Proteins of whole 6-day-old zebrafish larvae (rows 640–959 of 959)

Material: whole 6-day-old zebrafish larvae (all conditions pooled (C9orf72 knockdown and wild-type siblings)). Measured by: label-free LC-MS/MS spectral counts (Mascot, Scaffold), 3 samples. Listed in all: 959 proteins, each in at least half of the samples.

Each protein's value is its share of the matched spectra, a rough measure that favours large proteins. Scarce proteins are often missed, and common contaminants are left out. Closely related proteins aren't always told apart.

| Rank | Gene or accession | Description | Share (%) |
| --- | --- | --- | --- |
| 640 | AAI65129.1 | Zgc:101826 protein | 0.018 |
| 641 | NP_999853.1 | versican b precursor | 0.018 |
| 642 | AAI63486.1 | Neurolin-like cell adhesion molecule | 0.018 |
| 643 | XP_005173239.1 | neuroblast differentiation-associated protein AHNAK isoform X1 | 0.018 |
| 644 | XP_009301303.1 | CD99 antigen-like protein 2 isoform X1 | 0.018 |
| 645 | NP_001005942.1 | glutaredoxin-1 | 0.018 |
| 646 | NP_001004115.1 | plasma alpha-L-fucosidase precursor | 0.018 |
| 647 | AAH44347.1 | Cadherin 17, LI cadherin (liver-intestine) | 0.018 |
| 648 | NP_001108057.1 | uncharacterized protein LOC100136867 | 0.018 |
| 649 | NP_001018351.1 | dihydropyrimidinase-related protein 5 | 0.018 |
| 650 | NP_001243560.1 | heterogeneous nuclear ribonucleoprotein M | 0.018 |
| 651 | AAH44497.1 |  | 0.018 |
| 652 | NP_997837.1 | V-type proton ATPase 116 kDa subunit a | 0.018 |
| 653 | pabpc1a | Polyadenylate-binding protein 1A | 0.018 |
| 654 | AAH60917.1 | ATP synthase, H+ transporting, mitochondrial F1 complex, gamma polypeptide 1 | 0.018 |
| 655 | NP_001315051.1 | serine/arginine-rich splicing factor 3 | 0.018 |
| 656 | NP_957005.1 | calbindin 2 | 0.018 |
| 657 | rpl13 | Large ribosomal subunit protein eL13 | 0.018 |
| 658 | NP_956996.1 | ATP synthase subunit d, mitochondrial | 0.018 |
| 659 | AAH68378.1 | Ndufa9 protein, partial | 0.018 |
| 660 | NP_001009560.1 | talin-1 | 0.018 |
| 661 | NP_001005932.1 | threonine--tRNA ligase, cytoplasmic isoform 2 | 0.018 |
| 662 | NP_001314960.1 | phosphorylase, glycogen, muscle b | 0.018 |
| 663 | rpl34 | Large ribosomal subunit protein eL34 | 0.017 |
| 664 | etnppl | Ethanolamine-phosphate phospho-lyase | 0.017 |
| 665 | slc16a10 | Monocarboxylate transporter 10 | 0.017 |
| 666 | XP_002665305.3 | collagen alpha-1(XII) chain isoform X2 | 0.017 |
| 667 | ube2v2 | Ubiquitin-conjugating enzyme E2 variant 2 | 0.017 |
| 668 | glrx3 | Glutaredoxin 3 | 0.016 |
| 669 | AAH56826.1 | Isoleucyl-tRNA synthetase | 0.016 |
| 670 | NP_957347.1 | glucosidase 2 subunit beta precursor | 0.016 |
| 671 | CAJ15494.1 | lamin B receptor | 0.016 |
| 672 | pafah1b1a | Lissencephaly-1 homolog A | 0.016 |
| 673 | eif3l | Eukaryotic translation initiation factor 3 subunit L | 0.016 |
| 674 | NP_997932.1 | transducin beta-like protein 2 precursor | 0.016 |
| 675 | AAH97213.1 | Krt1-19d protein, partial | 0.016 |
| 676 | NP_001002368.1 | cathepsin L.1 precursor | 0.016 |
| 677 | AAH67552.1 | Integrin, beta 1b.2 | 0.016 |
| 678 | NP_001025406.1 | echinoderm microtubule-associated protein-like 2 | 0.016 |
| 679 | XP_003199352.2 | integrin alpha-2-like isoform X1 | 0.016 |
| 680 | NP_001082813.1 | gelsolin | 0.016 |
| 681 | BBO60587.1 | solute carrier family 12 (potassium-chloride transporter) member 5 | 0.016 |
| 682 | AAS92647.1 | karyopherin alpha 4 | 0.016 |
| 683 | NP_001008642.1 | bifunctional epoxide hydrolase 2 | 0.016 |
| 684 | NP_998113.1 | signal peptidase complex subunit 3 | 0.016 |
| 685 | NP_957165.1 | cone cGMP-specific 3',5'-cyclic phosphodiesterase subunit alpha' | 0.016 |
| 686 | NP_956853.1 | S-arrestin | 0.016 |
| 687 | NP_001002749.1 | 5,6-dihydroxyindole-2-carboxylic acid oxidase precursor | 0.016 |
| 688 | AAH56692.1 | LOC402865 protein, partial | 0.016 |
| 689 | AAH91860.1 | Lman1 protein, partial | 0.016 |
| 690 | AAH76027.1 |  | 0.016 |
| 691 | AAH67681.1 | Sc:d0144 protein, partial | 0.016 |
| 692 | AAH56811.1 | Zgc:112265 protein, partial | 0.016 |
| 693 | AAZ94304.1 | four and half LIM domains protein 2 isoform a | 0.016 |
| 694 | AAT68117.1 | cleavage and polyadenylation specific factor 1, partial | 0.016 |
| 695 | XP_694950.3 | protein-glutamine gamma-glutamyltransferase K | 0.016 |
| 696 | NP_001002686.1 | flavin reductase (NADPH) | 0.016 |
| 697 | AAI64493.1 | Prkar2aa protein | 0.016 |
| 698 | AAH76299.1 | Synaptophysin b | 0.016 |
| 699 | AAH71366.1 | Acyl-Coenzyme A dehydrogenase, long chain | 0.016 |
| 700 | AAI64533.1 | Gdi1 protein | 0.016 |
| 701 | AAU14809.1 | fibronectin 1b | 0.016 |
| 702 | NP_001077042.1 | 26S proteasome non-ATPase regulatory subunit 14 | 0.016 |
| 703 | sec61al1/sec61al2 | Protein transport protein Sec61 subunit alpha-like 1 | 0.016 |
| 704 | WDR61_DANRE | WD repeat-containing protein 61 | 0.016 |
| 705 | NP_998806.1 | cofilin-1 | 0.016 |
| 706 | NP_997778.1 | T-complex protein 1 subunit epsilon | 0.016 |
| 707 | XP_021334489.1 | solute carrier family 15 member 1 | 0.016 |
| 708 | NP_571638.1 | troponin C type 2 (fast) | 0.016 |
| 709 | AAT68069.1 | proline/glutamine rich splicing factor | 0.016 |
| 710 | NP_001006043.1 | cathepsin Z precursor | 0.016 |
| 711 | NP_001269106.1 | 40S ribosomal protein S12 | 0.016 |
| 712 | NP_001018390.1 | glutathione reductase, mitochondrial | 0.016 |
| 713 | NP_957159.1 | non-specific lipid-transfer protein | 0.016 |
| 714 | AAI62559.1 | Slc4a4 protein | 0.016 |
| 715 | NP_001093912.1 | crystallin, gamma M2d12 | 0.016 |
| 716 | AAH54936.1 | Phosphoglycerate mutase 1b | 0.016 |
| 717 | NP_001013523.1 | elongation factor Tu, mitochondrial | 0.016 |
| 718 | opn1sw2 | Opsin-1, short-wave-sensitive 2 | 0.015 |
| 719 | eif4a3 | Eukaryotic initiation factor 4A-III | 0.014 |
| 720 | smndc1 | Survival of motor neuron-related-splicing factor 30 | 0.014 |
| 721 | cpo | Carboxypeptidase O | 0.014 |
| 722 | ak2 | Adenylate kinase 2, mitochondrial | 0.014 |
| 723 | seh1l | Nucleoporin SEH1 | 0.014 |
| 724 | XP_021333371.1 | poly | 0.014 |
| 725 | NP_001003569.1 | acyl-CoA synthetase long-chain family member 1 | 0.014 |
| 726 | AAI62589.1 | Mcam protein | 0.014 |
| 727 | XP_005159900.1 | dihydropyrimidinase-related protein 1 isoform X1 | 0.014 |
| 728 | BAE92558.1 | coproporphyrinogen oxidase | 0.014 |
| 729 | dhtkd1 | 2-oxoadipate dehydrogenase complex component E1 | 0.014 |
| 730 | vps29 | Vacuolar protein sorting-associated protein 29 | 0.014 |
| 731 | AAI65841.1 | Hnrnpk protein | 0.014 |
| 732 | AAI24645.1 | Si:dkey-77p13.2 protein | 0.014 |
| 733 | NP_998427.1 | eukaryotic translation initiation factor 5A-2 | 0.014 |
| 734 | XP_017213744.2 | sodium- and chloride-dependent GABA transporter 3 | 0.014 |
| 735 | AAH64289.1 | Phosphoserine aminotransferase 1 | 0.014 |
| 736 | NP_001002082.1 | translocon-associated protein subunit delta precursor | 0.014 |
| 737 | NP_571952.1 | caspase 3, apoptosis-related cysteine peptidase a | 0.014 |
| 738 | CAM15629.1 | novel protein similar to vertebrate chloride intracellular channel 4 (CLIC4) (zgc:77538), partial | 0.014 |
| 739 | AAH75895.1 | Fibrinogen alpha chain | 0.014 |
| 740 | acy3.2 | N-acyl-aromatic-L-amino acid amidohydrolase (carboxylate-forming) B | 0.014 |
| 741 | hsdl2 | Hydroxysteroid dehydrogenase-like protein 2 | 0.014 |
| 742 | ADV35587.1 | myristoylated alanine rich protein kinase C substrate a | 0.014 |
| 743 | NP_001121714.1 | plasma membrane calcium-transporting ATPase 3 | 0.014 |
| 744 | NP_001071009.1 | calmegin precursor | 0.014 |
| 745 | XP_017214412.1 | echinoderm microtubule-associated protein-like 4 | 0.014 |
| 746 | AAH90697.1 | Crystallin, zeta (quinone reductase) | 0.014 |
| 747 | AAH70011.1 | Ubiquinol-cytochrome c reductase core protein I | 0.014 |
| 748 | NP_998558.1 | pyruvate dehydrogenase E1 subunit alpha 1a | 0.014 |
| 749 | NP_963873.1 | non-POU domain-containing octamer-binding protein | 0.014 |
| 750 | NP_001116756.1 | sodium/calcium exchanger 2 precursor | 0.014 |
| 751 | NP_957187.1 | AMP deaminase 1 | 0.014 |
| 752 | NP_001352121.1 | spectrin, beta, non-erythrocytic 1 | 0.014 |
| 753 | NP_001315285.1 | pyruvate carboxylase a | 0.014 |
| 754 | NP_001083000.1 | uncharacterized protein LOC100037379 | 0.014 |
| 755 | AAI63923.1 | O-linked N-acetylglucosamine (GlcNAc) transferase (UDP-N-acetylglucosamine:polypeptide-N-acetylglucosaminyl transferase) | 0.014 |
| 756 | AAI29321.1 |  | 0.014 |
| 757 | NP_001289176.1 | metabotropic glutamate receptor 7 precursor | 0.014 |
| 758 | NP_001006098.1 | 3-hydroxyacyl-CoA dehydrogenase type-2 | 0.014 |
| 759 | NP_001017815.1 | ras-related protein R-Ras2 | 0.014 |
| 760 | NP_957260.1 | 26S protease regulatory subunit 7 | 0.014 |
| 761 | NP_001070922.1 | uncharacterized protein LOC768289 | 0.014 |
| 762 | NP_001003743.1 | short-chain specific acyl-CoA dehydrogenase, mitochondrial | 0.014 |
| 763 | CAM16013.1 | novel protein similar to vertebrate hexosaminidase A (alpha polypeptide) (HEXA), partial | 0.014 |
| 764 | NP_001002065.1 | peptidyl-prolyl cis-trans isomerase D | 0.014 |
| 765 | CAK04853.1 | novel protein containing an Acyl-CoA dehydrogenase, N-terminal and C-terminal domain, partial | 0.014 |
| 766 | NP_001186657.1 | apolipoprotein M precursor | 0.014 |
| 767 | NP_958447.1 | T-complex protein 1 subunit zeta | 0.014 |
| 768 | NP_957099.1 | peroxiredoxin-6 | 0.014 |
| 769 | NP_991253.1 | retinaldehyde binding protein 1b | 0.014 |
| 770 | AAI64681.1 | Zgc:92453 protein | 0.014 |
| 771 | NP_955841.1 | lupus La protein | 0.014 |
| 772 | NP_001003485.1 | calpain-2 catalytic subunit | 0.014 |
| 773 | gdap2 | Ganglioside-induced differentiation-associated protein 2 | 0.014 |
| 774 | NP_001292517.1 | profilin 1 | 0.014 |
| 775 | AAH49308.1 | Fusion (involved in t(12 | 0.014 |
| 776 | AAH49040.1 |  | 0.014 |
| 777 | NP_001295537.1 | creatine kinase, mitochondrial 2a (sarcomeric) isoform 1 | 0.014 |
| 778 | NP_958921.1 | 14-3-3 protein theta | 0.014 |
| 779 | AAH67330.1 | Hexokinase 1 | 0.014 |
| 780 | NP_001008579.1 | muscle-related coiled-coil protein | 0.014 |
| 781 | glyr1 | Cytokine-like nuclear factor N-PAC | 0.012 |
| 782 | emc10 | ER membrane protein complex subunit 10 | 0.012 |
| 783 | endoub | Uridylate-specific endoribonuclease B | 0.012 |
| 784 | NP_001025267.1 | transglutaminase 1 | 0.012 |
| 785 | NP_001119868.1 | phosphoglucomutase-like protein 5 | 0.012 |
| 786 | NP_999900.1 | dihydrodiol dehydrogenase (dimeric), like | 0.012 |
| 787 | NP_878286.3 | glutamine synthetase | 0.012 |
| 788 | NP_001121836.1 | sulfhydryl oxidase 1 | 0.012 |
| 789 | NP_001036786.1 | macrophage migration inhibitory factor | 0.012 |
| 790 | rhoaa/rhoab/rhoac | Rho-related GTP-binding protein RhoA-A | 0.012 |
| 791 | eif3d | Eukaryotic translation initiation factor 3 subunit D | 0.012 |
| 792 | psmb1 | Proteasome subunit beta type-1 | 0.012 |
| 793 | XP_685356.5 | suppressor of tumorigenicity 14 protein homolog | 0.012 |
| 794 | AAH49497.1 | 5'-nucleotidase, cytosolic II | 0.012 |
| 795 | AAH91951.1 | Zgc:152778 protein, partial | 0.012 |
| 796 | NP_001289164.1 | dmX-like protein 2 | 0.012 |
| 797 | NP_001352583.1 | E3 ubiquitin-protein ligase HUWE1 isoform 1 | 0.012 |
| 798 | AAH68191.1 | Taldo1 protein | 0.012 |
| 799 | NP_001154809.1 | dipeptidyl-peptidase 4 | 0.012 |
| 800 | NP_001039316.1 | aminoacyl tRNA synthase complex-interacting multifunctional protein 1 | 0.012 |
| 801 | NP_955831.1 | multifunctional protein ADE2 | 0.012 |
| 802 | CAM13370.1 | tenascin C | 0.012 |
| 803 | AAH56287.1 | Mpx protein | 0.012 |
| 804 | CBU84731.1 | unnamed protein product | 0.012 |
| 805 | XP_009304541.2 | lysosomal alpha-glucosidase isoform X1 | 0.012 |
| 806 | AAI64732.1 | Hnrpkl protein | 0.012 |
| 807 | NP_001186841.1 | NADH dehydrogenase [ubiquinone] iron-sulfur protein 7, mitochondrial | 0.012 |
| 808 | CAI91298.1 | short form of collagen XVIII alpha 1 chain | 0.012 |
| 809 | tmem38a | Trimeric intracellular cation channel type A | 0.012 |
| 810 | AAM34670.1 | chaperonin-containing TCP-1 complex beta chain, partial | 0.011 |
| 811 | AAD48817.1 | t-complex polypeptide 1, partial | 0.011 |
| 812 | AAI07835.1 |  | 0.011 |
| 813 | AAH54939.1 | Zgc:85662 protein, partial | 0.011 |
| 814 | NP_001019574.1 | cytochrome c oxidase subunit Vaa | 0.011 |
| 815 | AAH66520.1 | Zgc:77560 protein | 0.011 |
| 816 | AAI39644.1 | Zgc:123333 protein | 0.011 |
| 817 | NP_001165871.1 | gephyrin b | 0.011 |
| 818 | NP_001230353.1 | ribulose-phosphate 3-epimerase | 0.011 |
| 819 | AAI64879.1 | Cox4i1 protein | 0.011 |
| 820 | AAH64650.1 | Hdac1 protein | 0.011 |
| 821 | XP_009290314.1 | plectin isoform X11 | 0.011 |
| 822 | NP_001003628.1 | adapter molecule crk | 0.011 |
| 823 | NP_001012316.1 | 40S ribosomal protein S24 isoform 1 | 0.011 |
| 824 | NP_001014354.1 | lysosomal alpha-mannosidase precursor | 0.011 |
| 825 | NP_001035389.1 | UDP-glucose 4-epimerase | 0.011 |
| 826 | NP_001071238.1 | peptidyl-prolyl cis-trans isomerase FKBP3 | 0.011 |
| 827 | NP_001073659.1 | mannosyl-oligosaccharide glucosidase | 0.011 |
| 828 | NP_001098996.1 | 60S ribosomal protein L37a | 0.011 |
| 829 | XP_021323007.1 | titin isoform X1 | 0.011 |
| 830 | NP_571504.1 | protein phosphatase 1A | 0.011 |
| 831 | NP_932337.1 | prominin-1 precursor | 0.011 |
| 832 | NP_991171.1 | dynein light chain Tctex-type 3 | 0.011 |
| 833 | AAI52672.1 |  | 0.011 |
| 834 | AAI63629.1 | ATPase, Na+/K+ transporting, alpha 2a polypeptide | 0.011 |
| 835 | NP_001035141.1 | 60S ribosomal protein L31 | 0.011 |
| 836 | NP_998331.1 | proteasome subunit alpha type-7-like | 0.011 |
| 837 | NP_001116846.1 | serine hydroxymethyltransferase, mitochondrial | 0.011 |
| 838 | AAI52619.1 | Hmgb2 protein | 0.011 |
| 839 | AAH78198.1 | Srl protein, partial | 0.011 |
| 840 | NP_998278.1 | 60S ribosomal protein L26 | 0.011 |
| 841 | rps25 | Small ribosomal subunit protein eS25 | 0.011 |
| 842 | NP_001093502.1 | plectin | 0.011 |
| 843 | ABQ11279.1 | gravin | 0.011 |
| 844 | NP_958875.1 | pre-mRNA-processing factor 19 | 0.011 |
| 845 | nrxn1a | Neurexin-1a | 0.0099 |
| 846 | wdr18 | WD repeat-containing protein 18 | 0.0098 |
| 847 | tcaf | TRPM8 channel-associated factor homolog | 0.0096 |
| 848 | dsc2l | Desmocollin 2-like protein | 0.0096 |
| 849 | nadl1.1 | Neural cell adhesion molecule L1.1 | 0.0095 |
| 850 | pycr3 | Pyrroline-5-carboxylate reductase 3 | 0.0095 |
| 851 | ctnna1 | Catenin alpha-1 | 0.0095 |
| 852 | slc17a6a | Vesicular glutamate transporter 2.2 | 0.0094 |
| 853 | eif2a | Eukaryotic translation initiation factor 2A | 0.0094 |
| 854 | AAI09423.1 | Zgc:123342 protein | 0.0094 |
| 855 | NP_001076351.1 | type I cytokeratin, enveloping layer, like | 0.0094 |
| 856 | AAH60944.1 | Irbp protein, partial | 0.0094 |
| 857 | BAA92442.1 | glycogen synthase kinase 3 beta | 0.0094 |
| 858 | copb1 | Coatomer subunit beta | 0.0094 |
| 859 | NP_001004553.1 | protein phosphatase 3 (formerly 2B), regulatory s1ubunit B, alpha isoform, b | 0.0094 |
| 860 | NP_001013533.1 | lipoamide acyltransferase component of branched-chain alpha-keto acid dehydrogenase complex, mitochondrial | 0.0094 |
| 861 | NP_694503.1 | lamin | 0.0094 |
| 862 | NP_998647.1 | ATP-binding cassette sub-family D member 3 | 0.0094 |
| 863 | wdr12 | Ribosome biogenesis protein wdr12 | 0.0094 |
| 864 | XP_005172389.1 | non-lysosomal glucosylceramidase | 0.0094 |
| 865 | ilvbl | 2-hydroxyacyl-CoA lyase 2 | 0.0093 |
| 866 | anp32e | Acidic leucine-rich nuclear phosphoprotein 32 family member E | 0.0093 |
| 867 | AAI64201.1 | Tmem30a protein | 0.0092 |
| 868 | XP_005174169.1 | synaptotagmin-2 isoform X2 | 0.0092 |
| 869 | memo1 | Protein MEMO1 | 0.0092 |
| 870 | AAI55217.1 | Oxct1b protein | 0.0092 |
| 871 | NP_956636.1 | ubiquitin-conjugating enzyme E2Nb | 0.0092 |
| 872 | NP_998309.1 | far upstream element-binding protein 1 | 0.0092 |
| 873 | AAI33163.1 | DEAD (Asp-Glu-Ala-Asp) box polypeptide 3 | 0.0092 |
| 874 | XP_685690.2 | transketolase-like | 0.0092 |
| 875 | AAH95585.1 | Angiotensinogen | 0.0092 |
| 876 | AAH68393.1 | Metap2 protein, partial | 0.0092 |
| 877 | XP_696434.2 | synaptic vesicle glycoprotein 2A | 0.0092 |
| 878 | AAH49461.1 | Capg protein, partial | 0.0092 |
| 879 | AAH48887.1 | Fas associated factor 1 | 0.0092 |
| 880 | CAQ51228.1 | collagen type XXVIII alpha 2 a precursor | 0.0092 |
| 881 | AAI64543.1 | Krt15 protein | 0.0092 |
| 882 | AAI64554.1 | Gclc protein | 0.0092 |
| 883 | AAH66536.1 | Cbr1l protein | 0.0092 |
| 884 | AAH56551.1 | Suclg2 protein, partial | 0.0092 |
| 885 | NP_891983.1 | parvalbumin 9 | 0.0092 |
| 886 | NP_001184253.1 | ATP-dependent RNA helicase DDX1 | 0.0092 |
| 887 | NP_001019557.1 | integrin beta-4 precursor | 0.0092 |
| 888 | AAH66570.1 | Synaptotagmin binding, cytoplasmic RNA interacting protein, like | 0.0092 |
| 889 | XP_017207545.1 | cadherin-13 isoform X1 | 0.0092 |
| 890 | copg2 | Coatomer subunit gamma-2 | 0.0092 |
| 891 | NP_001003566.1 | 14 kDa phosphohistidine phosphatase | 0.0092 |
| 892 | AAH56592.1 | Septin 6 | 0.0092 |
| 893 | gmppaa/gmppab | Mannose-1-phosphate guanylyltransferase regulatory subunit alpha-A | 0.0092 |
| 894 | BAD67439.1 | glycine transporter 1, partial | 0.0092 |
| 895 | AAH59554.1 | Cox5ab protein, partial | 0.0092 |
| 896 | AAH97235.1 | LOC100000597 protein, partial | 0.0092 |
| 897 | NP_956264.1 | nucleoside diphosphate kinase B | 0.0092 |
| 898 | BAA92441.1 | glycogen synthase kinase 3 alpha | 0.0092 |
| 899 | AJG06056.1 | hypothetical protein Zgc:161979, partial | 0.0092 |
| 900 | XP_017212616.1 | copine-7 isoform X2 | 0.0092 |
| 901 | acsf2 | Medium-chain acyl-CoA ligase ACSF2, mitochondrial | 0.0092 |
| 902 | NP_997873.1 | solute carrier family 16 member 3 | 0.0092 |
| 903 | NP_001108319.1 | cytosol aminopeptidase | 0.0092 |
| 904 | NP_001071046.1 | bifunctional polynucleotide phosphatase/kinase | 0.0091 |
| 905 | NP_891982.2 | parvalbumin 8 | 0.0091 |
| 906 | AGT63300.1 |  | 0.0091 |
| 907 | NP_001306218.1 | reticulon-1 isoform 3 | 0.0091 |
| 908 | AAI54785.1 | Thioredoxin reductase 1 | 0.0091 |
| 909 | AAH67638.1 | Agxt protein, partial | 0.0091 |
| 910 | NP_956319.1 | ribosomal protein S26 | 0.0091 |
| 911 | NP_001082794.1 | aminopeptidase N | 0.0091 |
| 912 | NP_001186988.1 | 5-oxoprolinase | 0.0091 |
| 913 | CAI11594.1 | novel protein (zgc:85809) | 0.0091 |
| 914 | AAH63968.1 | Rho GDP dissociation inhibitor (GDI) alpha | 0.0091 |
| 915 | NP_956083.1 | 26S proteasome non-ATPase regulatory subunit 7 | 0.0091 |
| 916 | XP_021335278.1 | uncharacterized protein LOC492811 isoform X1 | 0.0091 |
| 917 | AAS92629.1 | brain glycogen phosphorylase Pygb | 0.0091 |
| 918 | DAA00254.1 | TPA_exp: glutamine synthetase | 0.0091 |
| 919 | NP_001093459.1 | spectrin beta chain, brain 1 | 0.0091 |
| 920 | NP_956230.1 | serpin peptidase inhibitor, clade B (ovalbumin), member 1, like 3 | 0.0091 |
| 921 | colec12 | Collectin-12 | 0.0074 |
| 922 | NP_001122209.1 | uncharacterized protein LOC567531 | 0.007 |
| 923 | NP_001157270.1 | isoleucine--tRNA ligase, mitochondrial | 0.007 |
| 924 | NP_001314758.1 | synaptotagmin-1 | 0.007 |
| 925 | NP_001009557.1 | sodium- and chloride-dependent glycine transporter 2 | 0.007 |
| 926 | AAI24376.1 | Si:dkey-172m14.1 protein, partial | 0.007 |
| 927 | NP_001002495.2 | cytochrome b-c1 complex subunit 8 | 0.007 |
| 928 | NP_991271.1 | proteasome subunit alpha type-5 | 0.007 |
| 929 | NP_998151.1 | hypoxanthine-guanine phosphoribosyltransferase | 0.007 |
| 930 | ADH59743.1 | eukaryotic translation initiation factor 4E class I third member | 0.007 |
| 931 | AAI64348.1 | Zgc:55741 protein | 0.007 |
| 932 | NP_956407.1 | alkyldihydroxyacetonephosphate synthase, peroxisomal | 0.007 |
| 933 | AAH71516.1 | FK506 binding protein 4 | 0.007 |
| 934 | AAO64982.1 | SULT2 sulfotransferase | 0.007 |
| 935 | XP_021327915.1 | probable flavin-containing monoamine oxidase A isoform X2 | 0.007 |
| 936 | NP_955834.2 | apoptosis inhibitor 5 | 0.007 |
| 937 | rpl36a | Large ribosomal subunit protein eL42 | 0.0069 |
| 938 | sec31a | Protein transport protein Sec31A | 0.0068 |
| 939 | XP_002665852.3 | apolipoprotein B-100 | 0.0068 |
| 940 | XP_005161575.1 | synaptic vesicle glycoprotein 2B | 0.0068 |
| 941 | AAN18025.1 | ubiquitin C-terminal hydrolase L1 | 0.0068 |
| 942 | NP_997981.1 | glycine N-methyltransferase | 0.0068 |
| 943 | NP_997847.1 | chloride intracellular channel protein 1 | 0.0068 |
| 944 | AAN17339.1 | tyrosinase | 0.0068 |
| 945 | AAI68513.1 | Unknown (protein for IMAGE:6962011), partial | 0.0068 |
| 946 | AER12034.1 | laminin alpha 2 chain | 0.0068 |
| 947 | AAI55784.1 | Pleiotropic regulator 1 | 0.0068 |
| 948 | AAI52657.1 | Cadm2a protein | 0.0068 |
| 949 | AAI34911.1 | Aldh5a1 protein | 0.0068 |
| 950 | NP_001007767.1 | stress-induced-phosphoprotein 1 | 0.0068 |
| 951 | XP_021326622.1 | cullin-9 | 0.0068 |
| 952 | AAH55221.1 | Dci protein, partial | 0.0068 |
| 953 | NP_001070026.1 | transcription factor BTF3 | 0.0068 |
| 954 | NP_001137527.1 | uncharacterized protein LOC100149419 | 0.0068 |
| 955 | NP_694482.1 | alpha-crystallin A chain | 0.0068 |
| 956 | XP_005162977.1 | slow myosin heavy chain 1 isoform X1 | 0.0068 |
| 957 | NP_958897.1 | ubiquitin-conjugating enzyme E2 H | 0.0068 |
| 958 | AAP93667.1 | embryonic globin beta e3, partial | 0.0068 |
| 959 | XP_021332246.1 | elongation factor 2 | 0.0068 |